Pseudomonas aeruginosa PA3189 (Probable permease of ABC sugar transporter) [Q9HZ49]

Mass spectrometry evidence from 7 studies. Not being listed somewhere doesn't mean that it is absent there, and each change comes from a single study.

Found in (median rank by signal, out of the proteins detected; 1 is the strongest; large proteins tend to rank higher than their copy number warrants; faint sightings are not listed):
* cultured cells [#1400 of 2800 (7 studies, 790 to 2000)]
* intracellular in epithelial cells (Pseudomonas aeruginosa with Homo sapiens) [#2300 of 4200 (1 study)]

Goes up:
* oxaborole-resistant mutant 11 vs wild type, in Pseudomonas aeruginosa cultured in LB medium to early stationary phase: 2× (n=4)

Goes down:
* hydrogen peroxide (2 h) vs untreated 2 h control, in Pseudomonas aeruginosa clinical isolate LESB58 grown in cation-adjusted Mueller-Hinton broth: 5.8× (n=4)
* hydrogen peroxide (2 h) vs untreated 2 h control, in Pseudomonas aeruginosa clinical isolate LESlike1 grown in cation-adjusted Mueller-Hinton broth: 4.1× (n=4)